PP_5395 (N(4)-bis(aminopropyl)spermidine synthase C-terminal domain-containing protein) in Pseudomonas putida

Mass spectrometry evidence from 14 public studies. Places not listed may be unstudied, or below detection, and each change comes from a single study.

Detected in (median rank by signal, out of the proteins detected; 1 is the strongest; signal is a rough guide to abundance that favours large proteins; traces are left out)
- cultured cells; rank 280 of 2000 (14 studies, middle half 200 to 440)

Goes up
- acetate vs glucose as carbon source — Pseudomonas putida KT2440 wild-type strain cultures — 1.8× (n=3)
- 48 h vs 8 h in deepwell plates — Pseudomonas putida KT2440 engineered strain 2595 — 1.5× (n=3)
- CRISPRi PP_0368+PP_0812+PP_0815+PP_2136 vs control strain — Pseudomonas putida KT2440 CRISPRi strains engineered for isoprenol production — 1.6× (n=3)
- CRISPRi PP_0812+PP_0815+PP_4189 vs control strain — Pseudomonas putida KT2440 CRISPRi strains engineered for isoprenol production — 1.6× (n=3)
- CRISPRi PP_0813+PP_0814+PP_0815 vs control strain — Pseudomonas putida KT2440 CRISPRi strains engineered for isoprenol production — 1.7× (n=3)
- CRISPRi PP_0814+PP_0815+PP_1506 vs control strain — Pseudomonas putida KT2440 CRISPRi strains engineered for isoprenol production — 1.7× (n=3)

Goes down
- gacA deletion vs parent strain — engineered Pseudomonas putida KT2440 strain 2162 cells — 11× (n=4)
- L-malate added to D-alanine vs D-alanine alone — engineered Pseudomonas putida KT2440 strain grown in M9 minimal medium — 2× (n=3)
- isoprenol vs no isoprenol — Pseudomonas putida KT2440 strain HGL0496 cultured in M9 glucose medium — 2× (n=3)
- isoprenol vs no isoprenol — Pseudomonas putida KT2440 strain HGL0500 cultured in M9 glucose medium — 2.1× (n=3)
- isoprenol vs no isoprenol — Pseudomonas putida KT2440 strain HGL0640 cultured in M9 glucose medium — 1.7× (n=3)
- acetate-evolved clone vs parental strain, both grown in 100 mM acetate — genome-reduced Pseudomonas putida KT2440 SEM1.4 cells grown on acetate minimal medium — quantified only in Parental (n=4)
- gacA E197K and fabB L77P double mutant vs parental strain, both grown in 100 mM acetate — genome-reduced Pseudomonas putida KT2440 SEM1.4 cells grown on acetate minimal medium — quantified only in Parental (n=4)